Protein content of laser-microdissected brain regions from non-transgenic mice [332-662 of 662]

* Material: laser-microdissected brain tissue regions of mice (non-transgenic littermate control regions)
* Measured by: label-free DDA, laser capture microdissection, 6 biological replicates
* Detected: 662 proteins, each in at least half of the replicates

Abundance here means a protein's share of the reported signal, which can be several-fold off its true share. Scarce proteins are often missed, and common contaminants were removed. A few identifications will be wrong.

* Sod2, Superoxide dismutase [Mn], mitochondrial; 310 ppm
* Mpp2, MAGUK p55 subfamily member 2; 310 ppm
* Kcna2/Kcna1/Kcna3, Potassium voltage-gated channel subfamily A member 2; 310 ppm
* Cyrib, CYFIP-related Rac1 interactor B; 310 ppm
* Prkaca, cAMP-dependent protein kinase catalytic subunit alpha; 310 ppm
* Hsph1, Heat shock protein 105 kDa; 310 ppm
* Ndufa4, Cytochrome c oxidase subunit NDUFA4; 310 ppm
* Idh3b, Isocitrate dehydrogenase; 310 ppm
* Dbn1, Drebrin; 310 ppm
* Cdh2, Cadherin-2; 300 ppm
* Wasf1, Actin-binding protein WASF1; 300 ppm
* Mapre2, Microtubule-associated protein RP/EB family member 2; 300 ppm
* Ndufb5, NADH dehydrogenase [ubiquinone] 1 beta subcomplex subunit 5, mitochondrial; 300 ppm
* Napb, Beta-soluble NSF attachment protein; 300 ppm
* Hnrnpa1, Heterogeneous nuclear ribonucleoprotein A1; 290 ppm
* Ctnnb1, Catenin beta-1; 290 ppm
* Pfkp, ATP-dependent 6-phosphofructokinase, platelet type; 290 ppm
* Eef1g, Elongation factor 1-gamma; 290 ppm
* Mog, Myelin-oligodendrocyte glycoprotein; 290 ppm
* Ube2n, Ubiquitin-conjugating enzyme E2 N; 290 ppm
* Atp1b2, Sodium/potassium-transporting ATPase subunit beta-2; 280 ppm
* Pdia6, Protein disulfide-isomerase A6; 280 ppm
* Pak1, Serine/threonine-protein kinase PAK 1; 280 ppm
* Gria2, Glutamate receptor 2; 280 ppm
* Atp5mg, ATP synthase F(0) complex subunit g, mitochondrial; 280 ppm
* Coro1b, Coronin-1B; 280 ppm, found in 5 of 6
* Bcan, Brevican core protein; 280 ppm
* Ak1, Adenylate kinase isoenzyme 1; 270 ppm, found in 5 of 6
* Hspa4l, Heat shock 70 kDa protein 4L; 270 ppm
* Pfkl, ATP-dependent 6-phosphofructokinase, liver type; 270 ppm
* Ahsa1, Activator of 90 kDa heat shock protein ATPase homolog 1; 270 ppm
* Nipsnap1, Protein NipSnap homolog 1; 270 ppm
* Tagln3, Transgelin-3; 270 ppm
* Rap1gds1, Rap1 GTPase-GDP dissociation stimulator 1; 270 ppm
* Atp6v1d, V-type proton ATPase subunit D; 270 ppm
* Cct7, T-complex protein 1 subunit eta; 270 ppm
* Etfa, Electron transfer flavoprotein subunit alpha, mitochondrial; 270 ppm, found in 5 of 6
* Syt2, Synaptotagmin-2; 270 ppm, found in 5 of 6
* Sdha, Succinate dehydrogenase [ubiquinone] flavoprotein subunit, mitochondrial; 270 ppm, found in 5 of 6
* Iqsec1, IQ motif and SEC7 domain-containing protein 1; 270 ppm
* Sccpdh, Saccharopine dehydrogenase-like oxidoreductase; 270 ppm
* Omg, Oligodendrocyte-myelin glycoprotein; 270 ppm
* Cct4, T-complex protein 1 subunit delta; 270 ppm
* Rala/Ralb, Ras-related protein Ral-A; 270 ppm
* Ttyh1, Protein tweety homolog 1; 260 ppm
* Hadha, Trifunctional enzyme subunit alpha, mitochondrial; 260 ppm
* Cct3, T-complex protein 1 subunit gamma; 260 ppm
* Ehd3, EH domain-containing protein 3; 260 ppm
* Hacd3, Very-long-chain (3R)-3-hydroxyacyl-CoA dehydratase 3; 260 ppm
* Ywhaq, 14-3-3 protein theta; 260 ppm
* Cdh13, Cadherin-13; 260 ppm
* Purb, Transcriptional regulator protein Pur-beta; 260 ppm
* Napg, Gamma-soluble NSF attachment protein; 260 ppm
* Anxa2, Annexin A2; 260 ppm
* Atl1, Atlastin-1; 250 ppm
* Clu, Clusterin; 250 ppm
* Idh3g, Isocitrate dehydrogenase [NAD] subunit gamma 1, mitochondrial; 250 ppm
* Dhx9, ATP-dependent RNA helicase A; 250 ppm
* Gnai2, Guanine nucleotide-binding protein G(i) subunit alpha-2; 240 ppm
* Acat1, Acetyl-CoA acetyltransferase, mitochondrial; 240 ppm
* Snap47, Synaptosomal-associated protein 47; 240 ppm
* Gdap1l1, Ganglioside-induced differentiation-associated protein 1-like 1; 240 ppm
* Hnrnpr, Heterogeneous nuclear ribonucleoprotein Q; 240 ppm
* Septin3, Neuronal-specific septin-3; 240 ppm
* Map6, Microtubule-associated protein 6; 240 ppm
* Nme1, Nucleoside diphosphate kinase A; 240 ppm
* Tardbp, TAR DNA-binding protein 43; 240 ppm
* Relch, RAB11-binding protein RELCH; 240 ppm
* Rab5a, Ras-related protein Rab-5A; 240 ppm
* Psmc3, 26S proteasome regulatory subunit 6A; 230 ppm
* Uqcrc2, Cytochrome b-c1 complex subunit 2, mitochondrial; 230 ppm
* Abhd12, Lysophosphatidylserine lipase ABHD12; 230 ppm
* Suclg1, Succinate--CoA ligase [ADP/GDP-forming] subunit alpha, mitochondrial; 230 ppm
* Bdh1, D-beta-hydroxybutyrate dehydrogenase, mitochondrial; 230 ppm
* Ahcyl1, S-adenosylhomocysteine hydrolase-like protein 1; 230 ppm, found in 5 of 6
* Rock2, Rho-associated protein kinase 2; 230 ppm
* Hpcal4, Hippocalcin-like protein 4; 230 ppm
* Camkv, CaM kinase-like vesicle-associated protein; 220 ppm
* Rufy3, Protein RUFY3; 220 ppm
* Wdr7, WD repeat-containing protein 7; 220 ppm
* Gna11, Guanine nucleotide-binding protein subunit alpha-11; 220 ppm
* Mgll, Monoglyceride lipase; 220 ppm
* Ptpa, Serine/threonine-protein phosphatase 2A activator; 220 ppm
* Myo18a, Unconventional myosin-XVIIIa; 220 ppm
* Sbf1, Myotubularin-related protein 5; 220 ppm
* Rpl4, Large ribosomal subunit protein uL4; 220 ppm
* Ncam2, Neural cell adhesion molecule 2; 220 ppm
* Psmd11, 26S proteasome non-ATPase regulatory subunit 11; 210 ppm
* Arhgap1, Rho GTPase-activating protein 1; 210 ppm
* Cadm4, Cell adhesion molecule 4; 210 ppm
* Nap1l1, Nucleosome assembly protein 1-like 1; 210 ppm
* Psmd1, 26S proteasome non-ATPase regulatory subunit 1; 210 ppm
* Vapa, Vesicle-associated membrane protein-associated protein A; 210 ppm
* Camk2g, Calcium/calmodulin-dependent protein kinase type II subunit gamma; 200 ppm
* Scamp1, Secretory carrier-associated membrane protein 1; 200 ppm
* Ppp2ca/Ppp2cb, Serine/threonine-protein phosphatase 2A catalytic subunit alpha isoform; 200 ppm
* Aldh5a1, Succinate-semialdehyde dehydrogenase, mitochondrial; 200 ppm, found in 5 of 6
* Ank3, Ankyrin-3; 200 ppm, found in 5 of 6
* Gmfb, Glia maturation factor beta; 200 ppm
* Dnajc5, DnaJ homolog subfamily C member 5; 200 ppm
* Ugp2, UTP--glucose-1-phosphate uridylyltransferase; 200 ppm
* Dlg1, Disks large homolog 1; 200 ppm, found in 5 of 6
* Nampt, Nicotinamide phosphoribosyltransferase; 200 ppm, found in 4 of 6
* Ndufa5, NADH dehydrogenase [ubiquinone] 1 alpha subcomplex subunit 5; 190 ppm, found in 5 of 6
* Pdxk, Pyridoxal kinase; 190 ppm, found in 5 of 6
* Ddx39b/Ddx39a, Spliceosome RNA helicase Ddx39b; 190 ppm
* Vps35, Vacuolar protein sorting-associated protein 35; 190 ppm, found in 5 of 6
* Agk, Acylglycerol kinase, mitochondrial; 190 ppm
* Dstn, Destrin; 190 ppm
* Ndufs8, NADH dehydrogenase [ubiquinone] iron-sulfur protein 8, mitochondrial; 190 ppm
* Rcn2, Reticulocalbin-2; 190 ppm
* Ddb1, DNA damage-binding protein 1; 190 ppm
* Ppme1, Protein phosphatase methylesterase 1; 190 ppm
* Farsa, Phenylalanine--tRNA ligase alpha subunit; 190 ppm, found in 5 of 6
* Mgst3, Glutathione S-transferase 3, mitochondrial; 180 ppm
* Psma2, Proteasome subunit alpha type-2; 180 ppm
* Mtx2, Metaxin-2; 180 ppm, found in 5 of 6
* Psmc4, 26S proteasome regulatory subunit 6B; 180 ppm
* Cotl1, Coactosin-like protein; 180 ppm
* Ndufa12, NADH dehydrogenase [ubiquinone] 1 alpha subcomplex subunit 12; 180 ppm, found in 5 of 6
* Adam22, Disintegrin and metalloproteinase domain-containing protein 22; 180 ppm
* Shank1, SH3 and multiple ankyrin repeat domains protein 1; 170 ppm, found in 5 of 6
* Fabp3, Fatty acid-binding protein, heart; 170 ppm
* Inpp4a, Inositol polyphosphate-4-phosphatase, type I; 170 ppm
* Ppp2r5e, Serine/threonine-protein phosphatase 2A 56 kDa regulatory subunit epsilon isoform; 170 ppm
* Ddx3y/D1Pas1/Ddx3x, ATP-dependent RNA helicase DDX3Y; 170 ppm
* Dclk1, Serine/threonine-protein kinase DCLK1; 170 ppm
* Lonp1, Lon protease homolog, mitochondrial; 170 ppm
* Mcu, Calcium uniporter protein, mitochondrial; 170 ppm
* Epn1, Epsin-1; 170 ppm
* Eef1b, Elongation factor 1-beta; 170 ppm
* Pde1a, Dual specificity calcium/calmodulin-dependent 3',5'-cyclic nucleotide phosphodiesterase 1A; 170 ppm
* Naxe, NAD(P)H-hydrate epimerase; 170 ppm
* Abi2, Abl interactor 2; 160 ppm, found in 5 of 6
* Fdps, Farnesyl pyrophosphate synthase; 160 ppm
* Gna13, Guanine nucleotide-binding protein subunit alpha-13; 160 ppm
* Dpp10, Inactive dipeptidyl peptidase 10; 160 ppm
* Srcin1, SRC kinase signaling inhibitor 1; 160 ppm, found in 5 of 6
* Myh9, Myosin-9; 160 ppm
* Psmc6, 26S proteasome regulatory subunit 10B; 160 ppm
* Ngef, Ephexin-1; 160 ppm
* Uqcr10, Cytochrome b-c1 complex subunit 9; 160 ppm
* Arpc3, Actin-related protein 2/3 complex subunit 3; 160 ppm
* Bsg, Basigin; 160 ppm, found in 4 of 6
* Pex5l, PEX5-related protein; 160 ppm
* Ndufc2, NADH dehydrogenase [ubiquinone] 1 subunit C2; 160 ppm
* Slc1a4, Neutral amino acid transporter A; 160 ppm
* Kif5c/Kif5a, Kinesin heavy chain isoform 5C; 160 ppm
* Efhd2, EF-hand domain-containing protein D2; 150 ppm
* Dlst, Dihydrolipoyllysine-residue succinyltransferase component of 2-oxoglutarate dehydrogenase complex, mitochondrial; 150 ppm
* Aldh1l1, Cytosolic 10-formyltetrahydrofolate dehydrogenase; 150 ppm
* Cntnap1, Contactin-associated protein 1; 150 ppm
* Pclo, Protein piccolo; 150 ppm
* Baiap2, BAR/IMD domain-containing adapter protein 2; 150 ppm, found in 4 of 6
* Ndufv2, NADH dehydrogenase [ubiquinone] flavoprotein 2, mitochondrial; 150 ppm
* Flot2, Flotillin-2; 150 ppm
* Prkar1a, cAMP-dependent protein kinase type I-alpha regulatory subunit; 150 ppm
* Myl6, Myosin light polypeptide 6; 150 ppm
* Rab5c, Ras-related protein Rab-5C; 150 ppm
* Gnas, Guanine nucleotide-binding protein G(s) subunit alpha isoforms short; 150 ppm
* Ntrk2, BDNF/NT-3 growth factors receptor; 150 ppm
* Ddx5/Ddx17, Probable ATP-dependent RNA helicase DDX5; 140 ppm, found in 5 of 6
* Rhob, Rho-related GTP-binding protein RhoB; 140 ppm, found in 5 of 6
* Ppp2r2a/Ppp2r2b/Ppp2r2d, Serine/threonine-protein phosphatase 2A 55 kDa regulatory subunit B alpha isoform; 140 ppm, found in 5 of 6
* Rpn1, Dolichyl-diphosphooligosaccharide--protein glycosyltransferase subunit 1; 140 ppm
* Fis1, Mitochondrial fission 1 protein; 140 ppm
* Twf2, Twinfilin-2; 140 ppm, found in 5 of 6
* Lancl2, LanC-like protein 2; 140 ppm
* Atp6v1f, V-type proton ATPase subunit F; 140 ppm
* Gria3, Glutamate receptor 3; 140 ppm
* Madd, MAP kinase-activating death domain protein; 140 ppm
* Cpne6, Copine-6; 140 ppm
* Itm2c, Integral membrane protein 2C; 140 ppm, found in 5 of 6
* Cyb5r3, NADH-cytochrome b5 reductase 3; 140 ppm
* Psap, Prosaposin; 130 ppm, found in 5 of 6
* Pkp1, Plakophilin-1; 130 ppm, found in 5 of 6
* Lrp1, Prolow-density lipoprotein receptor-related protein 1; 130 ppm, found in 5 of 6
* Stx12, Syntaxin-12; 130 ppm, found in 5 of 6
* Prdx3, Thioredoxin-dependent peroxide reductase, mitochondrial; 130 ppm, found in 5 of 6
* Acsl6, Long-chain-fatty-acid--CoA ligase 6; 130 ppm
* Anks1b, Ankyrin repeat and sterile alpha motif domain-containing protein 1B; 130 ppm
* Pygm, Glycogen phosphorylase, muscle form; 130 ppm
* Hyou1, Hypoxia up-regulated protein 1; 130 ppm, found in 4 of 6
* Pea15, Astrocytic phosphoprotein PEA-15; 130 ppm
* Gale, UDP-glucose 4-epimerase; 130 ppm, found in 3 of 6
* Glod4, Glyoxalase domain-containing protein 4; 130 ppm, found in 5 of 6
* Epm2aip1, EPM2A-interacting protein 1; 130 ppm
* Cmpk1, UMP-CMP kinase; 130 ppm
* Rap2a/Rap2c, Ras-related protein Rap-2a; 130 ppm
* Nrxn3, Neurexin-3; 130 ppm
* Git1, ARF GTPase-activating protein GIT1; 130 ppm
* Rac1/Rac3, Ras-related C3 botulinum toxin substrate 1; 130 ppm
* Cul3, Cullin-3; 130 ppm
* Tomm70, Mitochondrial import receptor subunit TOM70; 130 ppm
* Epb41l1, Band 4.1-like protein 1; 130 ppm, found in 5 of 6
* Adam23, Disintegrin and metalloproteinase domain-containing protein 23; 130 ppm, found in 5 of 6
* Flot1, Flotillin-1; 120 ppm
* Dnajc11, DnaJ homolog subfamily C member 11; 120 ppm
* Mapre3, Microtubule-associated protein RP/EB family member 3; 120 ppm
* Trim3, Tripartite motif-containing protein 3; 120 ppm
* Arl6ip5, PRA1 family protein 3; 120 ppm
* Abr, Active breakpoint cluster region-related protein; 120 ppm, found in 5 of 6
* Dync1i2, Cytoplasmic dynein 1 intermediate chain 2; 120 ppm
* Ptprs, Receptor-type tyrosine-protein phosphatase S; 120 ppm, found in 5 of 6
* Palm, Paralemmin-1; 120 ppm
* Aars1, Alanine--tRNA ligase, cytoplasmic; 120 ppm, found in 5 of 6
* Cds2, Phosphatidate cytidylyltransferase 2; 120 ppm
* Ak5, Adenylate kinase isoenzyme 5; 120 ppm
* Pafah1b2, Platelet-activating factor acetylhydrolase IB subunit alpha2; 120 ppm, found in 5 of 6
* Me3, NADP-dependent malic enzyme, mitochondrial; 120 ppm, found in 5 of 6
* S100b, Protein S100-B; 120 ppm
* Nptxr, Neuronal pentraxin receptor; 120 ppm
* Ptprz1, Receptor-type tyrosine-protein phosphatase zeta; 120 ppm
* Phgdh, D-3-phosphoglycerate dehydrogenase; 110 ppm
* Psmd2, 26S proteasome non-ATPase regulatory subunit 2; 110 ppm
* Pcbp1, Poly(rC)-binding protein 1; 110 ppm
* Gpm6a, Neuronal membrane glycoprotein M6-a; 110 ppm
* Lrrc59, Leucine-rich repeat-containing protein 59; 110 ppm
* Dync1i1, Cytoplasmic dynein 1 intermediate chain 1; 110 ppm, found in 4 of 6
* Atp8a1, Phospholipid-transporting ATPase IA; 110 ppm
* Wdr1, WD repeat-containing protein 1; 110 ppm, found in 5 of 6
* Hnrnpul2, Heterogeneous nuclear ribonucleoprotein U-like protein 2; 110 ppm, found in 4 of 6
* Ezr/Msn/Rdx, Ezrin; 110 ppm
* Eif3a, Eukaryotic translation initiation factor 3 subunit A; 110 ppm
* Usp7, Ubiquitin carboxyl-terminal hydrolase 7; 110 ppm
* Rps7, Small ribosomal subunit protein eS7; 110 ppm
* Cfl2, Cofilin-2; 110 ppm, found in 4 of 6
* Psmc5, 26S proteasome regulatory subunit 8; 110 ppm, found in 4 of 6
* Ndufb7, NADH dehydrogenase [ubiquinone] 1 beta subcomplex subunit 7; 110 ppm, found in 5 of 6
* Slc6a1, Sodium- and chloride-dependent GABA transporter 1; 100 ppm
* Mif, Macrophage migration inhibitory factor; 100 ppm, found in 4 of 6
* Prkar2a, cAMP-dependent protein kinase type II-alpha regulatory subunit; 100 ppm, found in 5 of 6
* Dlg3, Disks large homolog 3; 100 ppm, found in 5 of 6
* Napa, Alpha-soluble NSF attachment protein; 98 ppm
* Lgi1, Leucine-rich glioma-inactivated protein 1; 98 ppm, found in 5 of 6
* Nap1l4, Nucleosome assembly protein 1-like 4; 96 ppm, found in 5 of 6
* Ehd1, EH domain-containing protein 1; 95 ppm, found in 5 of 6
* Inpp1, Inositol polyphosphate 1-phosphatase; 95 ppm
* Tpp2, Tripeptidyl-peptidase 2; 95 ppm, found in 4 of 6
* Ndrg3, Protein NDRG3; 95 ppm
* Myl12b, Myosin regulatory light chain 12B; 95 ppm, found in 5 of 6
* Ilf2, Interleukin enhancer-binding factor 2; 94 ppm
* Pgrmc1, Membrane-associated progesterone receptor component 1; 94 ppm, found in 5 of 6
* Erc2/Erc1, ERC protein 2; 93 ppm
* Aco1, Cytoplasmic aconitate hydratase; 92 ppm, found in 5 of 6
* Eif5a/Eif5a2, Eukaryotic translation initiation factor 5A-1; 91 ppm, found in 5 of 6
* Tmem11, Transmembrane protein 11, mitochondrial; 90 ppm, found in 5 of 6
* Tcp1, T-complex protein 1 subunit alpha; 90 ppm, found in 4 of 6
* Prkca, Protein kinase C alpha type; 89 ppm
* Unc13a/Unc13b/Unc13c, Protein unc-13 homolog A; 88 ppm, found in 5 of 6
* Tomm22, Mitochondrial import receptor subunit TOM22 homolog; 88 ppm
* Akap5, A-kinase anchor protein 5; 86 ppm
* Psmb2, Proteasome subunit beta type-2; 86 ppm, found in 5 of 6
* Ppid, Peptidyl-prolyl cis-trans isomerase D; 85 ppm, found in 5 of 6
* Me1, NADP-dependent malic enzyme; 85 ppm
* Ndufb8, NADH dehydrogenase [ubiquinone] 1 beta subcomplex subunit 8, mitochondrial; 84 ppm
* Grk2/Grk3, Beta-adrenergic receptor kinase 1; 84 ppm
* Dctn2, Dynactin subunit 2; 83 ppm, found in 4 of 6
* Ace, Angiotensin-converting enzyme; 83 ppm
* Tagln2, Transgelin-2; 82 ppm, found in 3 of 6
* P4hb, Protein disulfide-isomerase; 81 ppm
* Ap3b2, AP-3 complex subunit beta-2; 81 ppm
* Ddah1, N(G),N(G)-dimethylarginine dimethylaminohydrolase 1; 81 ppm, found in 4 of 6
* Dpysl5, Dihydropyrimidinase-related protein 5; 80 ppm, found in 4 of 6
* Homer1, Homer protein homolog 1; 80 ppm
* Cycs, Cytochrome c, somatic; 78 ppm
* Capns1, Calpain small subunit 1; 77 ppm, found in 5 of 6
* Hsd17b10, 3-hydroxyacyl-CoA dehydrogenase type-2; 76 ppm, found in 5 of 6
* Gk, Glycerol kinase; 75 ppm
* Oga, Protein O-GlcNAcase; 75 ppm
* Kctd12, BTB/POZ domain-containing protein KCTD12; 74 ppm, found in 5 of 6
* Syncrip, Heterogeneous nuclear ribonucleoprotein Q; 74 ppm, found in 5 of 6
* Pls3, Plastin-3; 74 ppm
* Nckipsd, NCK-interacting protein with SH3 domain; 73 ppm
* Add3, Gamma-adducin; 73 ppm, found in 4 of 6
* Cmas, N-acylneuraminate cytidylyltransferase; 73 ppm, found in 5 of 6
* Nsun2, RNA cytosine C(5)-methyltransferase NSUN2; 73 ppm, found in 5 of 6
* Hnrnpl, Heterogeneous nuclear ribonucleoprotein L; 72 ppm, found in 3 of 6
* Lingo1, Leucine-rich repeat and immunoglobulin-like domain-containing nogo receptor-interacting protein 1; 72 ppm
* Vim, Vimentin; 71 ppm
* Crym, Ketimine reductase mu-crystallin; 71 ppm
* Syt7, Synaptotagmin-7; 71 ppm, found in 5 of 6
* Snca, Alpha-synuclein; 70 ppm
* Xpo1, Exportin-1; 70 ppm
* Atp2b4, Plasma membrane calcium-transporting ATPase 4; 68 ppm, found in 5 of 6
* Itpr1, Inositol 1,4,5-trisphosphate-gated calcium channel ITPR1; 67 ppm
* Ctsd, Cathepsin D; 65 ppm, found in 4 of 6
* Rpn2, Dolichyl-diphosphooligosaccharide--protein glycosyltransferase subunit 2; 65 ppm, found in 5 of 6
* Ttyh3, Protein tweety homolog 3; 63 ppm
* Nbea, Neurobeachin; 63 ppm, found in 4 of 6
* Pdcd6, Programmed cell death protein 6; 63 ppm, found in 4 of 6
* Clasp1, CLIP-associating protein 1; 61 ppm, found in 5 of 6
* Rapgef2, Rap guanine nucleotide exchange factor 2; 61 ppm, found in 4 of 6
* Nrxn1, Neurexin-1; 60 ppm
* Skp1, S-phase kinase-associated protein 1; 59 ppm, found in 3 of 6
* Sfn, 14-3-3 protein sigma; 59 ppm, found in 5 of 6
* Ppp1cb, Serine/threonine-protein phosphatase PP1-beta catalytic subunit; 58 ppm, found in 4 of 6
* Vamp1, Vesicle-associated membrane protein 1; 58 ppm, found in 5 of 6
* Hspa1a/Hspa1b, Heat shock 70 kDa protein 1A; 58 ppm
* Stk39, STE20/SPS1-related proline-alanine-rich protein kinase; 58 ppm, found in 4 of 6
* Dpp6, A-type potassium channel modulatory protein DPP6; 57 ppm, found in 3 of 6
* Nlgn3, Neuroligin-3; 54 ppm, found in 3 of 6
* Trim2, Tripartite motif-containing protein 2; 54 ppm, found in 5 of 6
* Atp9a, Probable phospholipid-transporting ATPase IIA; 53 ppm
* Lta4h, Leukotriene A-4 hydrolase; 51 ppm, found in 3 of 6
* C1qbp, Complement component 1 Q subcomponent-binding protein, mitochondrial; 51 ppm, found in 3 of 6
* Rps2, Small ribosomal subunit protein uS5; 49 ppm, found in 3 of 6
* Taldo1, Transaldolase; 49 ppm
* Mink1/Map4k4, Misshapen-like kinase 1; 49 ppm, found in 4 of 6
* Tprg1l, Tumor protein p63-regulated gene 1-like protein; 48 ppm, found in 4 of 6
* Samm50, Sorting and assembly machinery component 50 homolog; 46 ppm, found in 3 of 6
* Rplp2, Large ribosomal subunit protein P2; 45 ppm, found in 5 of 6
* Ptk2b, Protein-tyrosine kinase 2-beta; 45 ppm, found in 4 of 6
* Psmd7, 26S proteasome non-ATPase regulatory subunit 7; 45 ppm, found in 4 of 6
* Gpc1, Glypican-1; 44 ppm, found in 5 of 6
* Lmna, Prelamin-A/C; 44 ppm, found in 4 of 6
* Ppa1, Inorganic pyrophosphatase; 40 ppm, found in 4 of 6
* Tln1, Talin-1; 40 ppm, found in 4 of 6
* Ipo5, Importin-5; 37 ppm, found in 4 of 6
* Psma5, Proteasome subunit alpha type-5; 37 ppm, found in 4 of 6
* Pcdh1, Protocadherin 1; 34 ppm, found in 3 of 6
* Rpl9, Large ribosomal subunit protein uL6; 33 ppm, found in 4 of 6
* Hsd17b12, Very-long-chain 3-oxoacyl-CoA reductase; 31 ppm, found in 4 of 6
* Por, NADPH--cytochrome P450 reductase; 31 ppm, found in 3 of 6
* Vps51, Vacuolar protein sorting-associated protein 51 homolog; 30 ppm, found in 3 of 6
* Snx6, Sorting nexin-6; 29 ppm, found in 3 of 6
* Sorbs2, Sorbin and SH3 domain-containing protein 2; 29 ppm, found in 4 of 6
* Vps16, Vacuolar protein sorting-associated protein 16 homolog; 25 ppm, found in 4 of 6
* Lamtor1, Ragulator complex protein LAMTOR1; 18 ppm, found in 3 of 6
* Eppk1, Epiplakin; 8.6 ppm, found in 3 of 6
* Ide, Insulin-degrading enzyme; 1.1 ppm, found in 3 of 6